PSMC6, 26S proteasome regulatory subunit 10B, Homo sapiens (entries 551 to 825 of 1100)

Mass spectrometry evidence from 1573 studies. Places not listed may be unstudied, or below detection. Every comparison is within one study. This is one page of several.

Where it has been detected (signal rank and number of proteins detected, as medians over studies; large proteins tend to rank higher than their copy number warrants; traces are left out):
  BE(2)-C cells | #830 of 5400 (2 studies, 540 to 1100)
  mature monocyte-derived dendritic cells (Homo sapiens with human herpesvirus 1) | #690 of 3800 (1 study)
  H1792 cells | #610 of 2900 (1 study)
  ovarian carcinoma | #750 of 4400 (1 study)
  OMM2.3 cells | #650 of 3300 (1 study)
  WPMY-1 cells | #630 of 3100 (1 study)
  foreskin fibroblasts | #620 of 3000 (3 studies, 500 to 850)
  CD3+ T cells | #640 of 3100 (1 study)
  VL-17A cells | #900 of 6100 (1 study)
  articular cartilage | #710 of 3800 (2 studies, 290 to 1100)
  pelvis bone marrow | #850 of 5500 (1 study)
  U251 cells | #850 of 5400 (3 studies, 520 to 1300)
  BT12 cells | #560 of 2400 (1 study)
  breast tumor | #700 of 3700 (8 studies, middle half 590 to 840)
  keratinocytes | #740 of 4100 (6 studies, 400 to 1000)
  acute myeloid leukemia cells | #760 of 4300 (1 study)
  ALL-SIL cells | #660 of 3300 (1 study)
  OCI-AML3 cells | #760 of 4300 (3 studies, 390 to 790)
  kidney organoids | #730 of 3800 (2 studies, 590 to 860)
  MOLT-16 cells | #680 of 3400 (1 study)
  platelets | #670 of 3300 (6 studies, 410 to 820)
  SW1710 cells | #590 of 2500 (1 study)
  epithelium overlying fibroblastic foci | #590 of 2500 (1 study)
  HFE cells | #480 of 1700 (1 study)
  MCF10A cells | #790 of 4500 (10 studies, middle half 550 to 1000)
  urothelial cells (Homo sapiens with BK polyomavirus) | #1000 of 7500 (1 study)
  NUGC cells | #560 of 2200 (1 study)
  KM12 cells | #880 of 5500 (2 studies, 620 to 1100)
  SEM cells | #1100 of 8100 (1 study)
  mature monocyte-derived dendritic cells (Homo sapiens with human herpesvirus 2) | #740 of 3800 (1 study)
  mitral valve | #650 of 3000 (1 study)
  glioblastoma tumor | #670 of 3100 (1 study)
  A-498 cells | #870 of 5300 (2 studies, 780 to 960)
  transplanted colon organoids | #820 of 4700 (1 study)
  Huh7 xenograft tumor (Homo sapiens with Mus musculus) | #800 of 4400 (1 study)
  colorectal tumor | #760 of 4000 (5 studies, 660 to 1200)
  diffuse intrinsic pontine glioma cells | #610 of 2600 (1 study)
  adipocytes | #730 of 3700 (2 studies, 640 to 830)
  esophagus | #700 of 3400 (5 studies, 310 to 1400)
  pancreas | #810 of 4500 (5 studies, 390 to 1300)
  monocyte-derived mature dendritic cells | #750 of 3900 (1 study)
  hippocampus | #780 of 4100 (4 studies, 540 to 1100)
  pelvis | #890 of 5400 (1 study)
  MDA-MB-231-LM2 cells | #910 of 5600 (1 study)
  blastocyst | #920 of 5800 (1 study)
  NCH82 cells | #620 of 2600 (1 study)
  renal proximal tubular epithelial cells | #1100 of 7500 (1 study)
  urothelial cells | #1100 of 7500 (1 study)
  MDA-MB-436 cells | #490 of 1600 (1 study)
  hTERT-BJ-5ta fibroblasts | #590 of 2300 (1 study)
  pancreatic islets | #840 of 4700 (3 studies, 780 to 1200)
  OV81.2 cells | #1000 of 7200 (1 study)
  renal proximal tubular epithelial cells (Homo sapiens with BK polyomavirus) | #1100 of 7500 (1 study)
  thymus | #680 of 3100 (1 study)
  NCI-H23 cells | #910 of 5400 (2 studies, 460 to 1400)
  oral squamous cell carcinoma | #830 of 4600 (1 study)
  cardiac microtissue | #710 of 3300 (1 study)
  dentate gyrus | #860 of 4900 (1 study)
  Caki-2 cells | #570 of 2100 (2 studies, 540 to 600)
  H460 cells | #860 of 4800 (2 studies, 500 to 1200)
  aortic smooth muscle cells | #900 of 5300 (1 study)
  BJ fibroblasts | #620 of 2500 (1 study)
  hCMEC/D3 cells | #930 of 5500 (2 studies, 880 to 970)
  neuroepithelial stem cells | #710 of 3200 (1 study)
  colon organoids | #730 of 3300 (3 studies, 650 to 1100)
  jejunal mucosa | #1000 of 6400 (1 study)
  intervertebral disc (Homo sapiens with Mycobacterium tuberculosis) | #470 of 1400 (1 study)
  HSB-2 cells | #730 of 3300 (1 study)
  chronic lymphocytic leukemia cells | #780 of 3800 (3 studies, 470 to 870)
  bronchial epithelial cells | #770 of 3700 (3 studies, 630 to 930)
  VCaP cells | #1000 of 6300 (2 studies, 890 to 1100)
  QH cells | #750 of 3500 (1 study)
  N/TERT-1 keratinocytes | #1100 of 6900 (1 study)
  ACHN cells | #740 of 3400 (1 study)
  P12-ICHIKAWA cells | #730 of 3300 (1 study)
  kidney cortex | #870 of 4600 (2 studies, 850 to 890)
  epidermis | #580 of 2100 (4 studies, 360 to 1300)
  IMR-32 cells | #720 of 3200 (1 study)
  KURAMOCHI cells | #910 of 5100 (1 study)
  monocyte-derived macrophages | #800 of 3900 (10 studies, middle half 680 to 870)
  LN-18 cells | #610 of 2300 (1 study)
  SK-MEL-2 cells | #1000 of 6600 (1 study)
  AGS cells | #940 of 5300 (3 studies, 510 to 1200)
  blood platelets | #660 of 2600 (4 studies, 440 to 720)
  KM12C cells | #1100 of 6800 (1 study)
  colon cancer cells | #1000 of 6100 (1 study)
  pancreatic β-like cell spheroids | #630 of 2400 (1 study)
  colon | #860 of 4300 (8 studies, middle half 820 to 1100)
  jejunal enterocytes | #1000 of 6200 (1 study)
  CD8+ T cells | #640 of 2400 (4 studies, 530 to 870)
  MDA-MB-415 cells | #830 of 4000 (1 study)
  RH36 cells | #860 of 4300 (1 study)
  CD34+ bone marrow cells | #850 of 4100 (1 study)
  PANC-1 and stellate cell co-culture | #620 of 2200 (1 study)
  mature monocyte-derived dendritic cells | #820 of 3800 (1 study)
  iPSC-derived cardioids | #900 of 4600 (1 study)
  meningioma | #620 of 2100 (1 study)
  monocyte-derived mature dendritic cells (Homo sapiens with Human alphaherpesvirus 1) | #840 of 3900 (1 study)
  iPSC-derived macrophages | #900 of 4500 (4 studies, 670 to 1300)
  pancreatic tumor epithelium | #750 of 3200 (1 study)
  prostate | #670 of 2500 (4 studies, 440 to 1200)
  synovial membrane | #1100 of 7000 (1 study)
  monocyte-derived mature dendritic cells (Homo sapiens with Human alphaherpesvirus 2) | #840 of 3900 (1 study)
  bone marrow mesenchymal progenitor cells | #790 of 3500 (1 study)
  high-grade glioma | #790 of 3500 (2 studies)
  glioblastoma | #790 of 3400 (8 studies, middle half 680 to 910)
  pancreatic cancer cells | #1100 of 6300 (3 studies, 410 to 1300)
  H1944 cells | #700 of 2700 (1 study)
  pancreatic tumor | #970 of 5100 (4 studies, 780 to 1100)
  KM12SM cells | #1100 of 6700 (1 study)
  ascending colon | #650 of 2300 (1 study)
  medulla oblongata | #740 of 2900 (1 study)
  testis | #850 of 3900 (2 studies, 240 to 1500)
  iPSC-derived microglia | #950 of 4800 (4 studies, 760 to 1100)
  Huh-7 Lunet cells | #720 of 2700 (1 study)
  adipose-derived stem cells | #770 of 3100 (1 study)
  left ventricle | #980 of 5000 (5 studies, 650 to 1100)
  podocytes | #710 of 2700 (2 studies, 660 to 770)
  ileum | #820 of 3500 (1 study)
  neutrophils | #770 of 3100 (4 studies, 420 to 950)
  triple-negative breast cancer cells | #660 of 2300 (1 study)
  OSU-CLL cells | #400 of 840 (1 study)
  Burkitt lymphoma tumor | #970 of 4900 (1 study)
  amniotic fluid cells | #730 of 2700 (1 study)
  bone marrow stromal cells | #740 of 2800 (2 studies, 590 to 900)
  SNU-475 cells | #450 of 1000 (1 study)
  cytotrophoblast progenitor cells | #760 of 2900 (1 study)
  SiHa cells | #540 of 1400 (1 study)
  HCT-15 cells | #1100 of 5900 (2 studies, 760 to 1400)
  iPSC-derived neural stem cells (Homo sapiens with Dengue virus) | #550 of 1500 (1 study)
  pancreatic cancer cell lines | #840 of 3500 (1 study)
  myotubes | #710 of 2500 (3 studies, 300 to 810)
  placental villi | #810 of 3200 (1 study)
  C-33 A cells | #530 of 1400 (1 study)
  macrophages | #860 of 3600 (2 studies, 750 to 960)
  brown adipocytes | #790 of 3100 (1 study)
  pheochromocytoma cells | #860 of 3600 (1 study)
  lung | #810 of 3200 (10 studies, middle half 650 to 850)
  embryo | #500 of 1200 (1 study)
  ReN-derived astrocytes | #690 of 2300 (1 study)
  ECRF24 cells | #830 of 3300 (1 study)
  patient-derived glioblastoma cells | #920 of 4100 (1 study)
  skin-derived mast cells | #920 of 4100 (1 study)
  MUTZ-3 cells | #930 of 4200 (1 study)
  colon mucosa | #890 of 3700 (4 studies, 840 to 930)
  frontal lobe | #790 of 3000 (1 study)
  synovial fibroblasts | #930 of 4100 (2 studies, 580 to 1300)
  RCC4 cells | #1200 of 6300 (1 study)
  prefrontal cortex | #1400 of 8500 (1 study)
  urinary bladder | #810 of 3100 (2 studies, 600 to 1000)
  upper respiratory tract swabs (Homo sapiens with Severe acute respiratory syndrome coronavirus 2) | #510 of 1200 (1 study)
  seminal plasma | #410 of 780 (1 study)
  SUP-T1 cells | #770 of 2700 (2 studies, 760 to 780)
  HEK293T cells (Homo sapiens with Human immunodeficiency virus 1) | #440 of 890 (1 study)
  monocyte-derived dendritic cells | #680 of 2100 (1 study)
  cartilage | #370 of 620 (1 study)
  LGG275 astrocytoma cells | #1100 of 5300 (1 study)
  glioblastoma stem cells | #810 of 2900 (2 studies, 610 to 1000)
  carotid atherosclerotic plaque | #820 of 3000 (2 studies, 450 to 1200)
  blood neutrophils | #880 of 3500 (10 studies, middle half 780 to 1100)
  liver spheroids | #920 of 3700 (2 studies, 780 to 1100)
  CD4+ CAR-T cells | #1100 of 5100 (1 study)
  anterior lens capsule | #1100 of 5500 (1 study)
  small intestine epithelium | #450 of 890 (1 study)
  iPSC-derived neural stem cells | #590 of 1500 (1 study)
  breast | #780 of 2600 (5 studies, 290 to 1300)
  Tig120 fibroblasts | #900 of 3500 (1 study)
  brain | #1000 of 4700 (5 studies, 730 to 1300)
  menstrual blood-derived mesenchymal stem cells | #550 of 1300 (1 study)
  left ventricle myocardium | #800 of 2700 (2 studies, 550 to 1100)
  WI-38 cells | #770 of 2500 (1 study)
  cortical plate | #790 of 2600 (1 study)
  skull | #1000 of 4200 (2 studies, 870 to 1100)
  tear fluid | #810 of 2700 (6 studies, 460 to 1300)
  hepatocytes | #930 of 3500 (7 studies, 700 to 1400)
  skeletal muscle | #710 of 2000 (16 studies, middle half 640 to 880)
  HEK293T cells (Homo sapiens with Human immunodeficiency virus 2) | #450 of 810 (1 study)
  iPSC-derived neural stem cells (Homo sapiens with Zika virus) | #610 of 1500 (1 study)
  differentiated neurons | #900 of 3200 (1 study)
  umbilical cord blood | #740 of 2200 (1 study)
  metastatic pancreatic ductal adenocarcinoma tumor | #1300 of 7000 (1 study)
  thyroid gland | #1000 of 4000 (3 studies, 810 to 1200)
  MDA-MB-435 cells | #720 of 2000 (1 study)
  H1688 cells | #750 of 2200 (1 study)
  premotor cortex | #980 of 3700 (1 study)
  liver | #1100 of 4700 (20 studies, middle half 830 to 1200)
  hepatocyte spheroids | #920 of 3200 (3 studies, 730 to 1300)
  naive B cells | #930 of 3300 (2 studies, 870 to 1000)
  head and neck squamous cell carcinoma tumor | #1600 of 9200 (1 study)
  primary hepatocytes | #1100 of 4900 (3 studies, 1000 to 1200)
  ventricular zone | #830 of 2600 (1 study)
  esophageal epithelium | #810 of 2500 (1 study)
  endometrium | #1000 of 4000 (1 study)
  infrarenal aorta | #800 of 2300 (1 study)
  OCI cells | #880 of 2900 (1 study)
  ocular surface | #660 of 1600 (1 study)
  right atrial appendage | #1100 of 3900 (1 study)
  VM-Cub-1 cells | #820 of 2400 (1 study)
  pancreatic ductal adenocarcinoma cells | #640 of 1400 (1 study)
  olfactory mucosa | #980 of 3300 (1 study)
  differentiated SH-SY5Y cells | #620 of 1300 (1 study)
  C1R cells | #810 of 2200 (1 study)
  maternal-fetal contact region | #600 of 1200 (1 study)
  kidney | #960 of 3100 (8 studies, middle half 810 to 1100)
  subcutaneous adipose tissue | #960 of 3100 (4 studies, 840 to 1400)
  HepaRG cells | #820 of 2200 (3 studies, 550 to 980)
  CuFi-5 cells | #1100 of 3700 (1 study)
  placental villi (Homo sapiens with Zika virus) | #1000 of 3200 (1 study)
  mural thrombus | #730 of 1700 (1 study)
  intrahepatic cholangiocarcinoma cell lines | #910 of 2700 (1 study)
  HD-MB03 cells | #1200 of 4300 (2 studies, 660 to 1700)
  bile duct | #1200 of 4600 (1 study)
  iris | #940 of 2800 (1 study)
  soleus muscle | #1200 of 4700 (2 studies, 670 to 1800)
  bronchoalveolar lavage fluid | #1200 of 4600 (1 study)
  lymph node | #810 of 2000 (1 study)
  melanoma tumor | #950 of 2700 (1 study)
  skin | #1100 of 3400 (11 studies, middle half 790 to 1100)
  circulating osteoprogenitor cells | #970 of 2900 (1 study)
  skin mast cells | #990 of 2900 (1 study)
  meibomian gland carcinoma cells | #1100 of 3800 (1 study)
  lens | #580 of 980 (1 study)
  heart left ventricle | #1000 of 3100 (5 studies, 650 to 1400)
  amygdala | #760 of 1700 (1 study)
  C3A cells | #1100 of 3400 (1 study)
  tonsil | #1100 of 3600 (2 studies, 770 to 1500)
  thoracic aorta | #1500 of 6800 (1 study)
  type 2 skeletal muscle fibers | #810 of 1900 (1 study)
  mammary gland | #580 of 950 (1 study)
  fibroblastic foci | #970 of 2700 (1 study)
  bone marrow | #1200 of 3800 (2 studies, 960 to 1400)
  Huh7 cells (Homo sapiens with Dengue virus) | #800 of 1800 (1 study)
  cerebellum | #1200 of 3700 (5 studies, 980 to 1600)
  amnion | #870 of 2100 (1 study)
  SK-BR-3 cells | #1400 of 5600 (3 studies, 560 to 1800)
  colon submucosa/wall | #1000 of 3000 (1 study)
  alveoli | #710 of 1400 (1 study)
  B cells | #1000 of 2900 (3 studies, 920 to 1900)
  gingiva | #730 of 1400 (1 study)
  craniopharyngioma | #1200 of 3600 (1 study)
  femoral artery | #1200 of 3600 (1 study)
  liver metastasis | #1600 of 7000 (1 study)
  gingival epithelial cells | #650 of 1100 (1 study)
  pancreatic tumor stroma | #850 of 1900 (1 study)
  skull bone marrow | #1300 of 4300 (1 study)
  sputum | #910 of 2200 (2 studies, 730 to 1100)
  interventricular septum | #1400 of 5400 (1 study)
  pancreatic stroma | #1400 of 5300 (1 study)
  kidney tubules | #1400 of 5000 (1 study)
  colorectal adenoma | #1400 of 5200 (2 studies, 1200 to 1600)
  temporal lobe | #1200 of 3800 (1 study)
  heart | #1200 of 3500 (4 studies, 600 to 2300)
  iPSC-derived skeletal muscle cells | #680 of 1200 (1 study)
  adipose tissue mast cells | #1100 of 3000 (1 study)
  Purkinje cells | #1200 of 3400 (1 study)
  distal colon | #790 of 1600 (1 study)
  exocrine pancreas | #1500 of 5800 (2 studies, 1400 to 1600)
  skeletal muscle fibers | #960 of 2300 (6 studies, 450 to 1100)
  cerebral cortex | #1500 of 5500 (5 studies, 860 to 1800)
  oral squamous cell carcinoma tissue | #830 of 1700 (1 study)
  motor cortex | #1100 of 3000 (1 study)
  cultured adipocytes | #1600 of 6000 (1 study)
  lymph node perfusate | #780 of 1500 (1 study)
  proximal tubular epithelial cells | #1600 of 6400 (1 study)
  NP/inner annulus fibrosus | #650 of 990 (1 study)
  carotid artery | #960 of 2200 (1 study)
  skeletal muscle organoids | #630 of 920 (1 study)
  sonicate fluid | #1100 of 2700 (1 study)
  glomeruli | #1300 of 3800 (2 studies, 900 to 1700)
  skin dermal-epidermal junction | #640 of 920 (1 study)
  proximal colon | #840 of 1600 (1 study)
  gingival crevicular fluid (Homo sapiens with microbial community) | #1100 of 2500 (1 study)
  placenta | #860 of 1600 (3 studies, 570 to 980)
  HFF cells infected with parasites (Toxoplasma gondii with Homo sapiens) | #1400 of 4000 (1 study)
  frontal cortex | #1300 of 3900 (4 studies, 870 to 1600)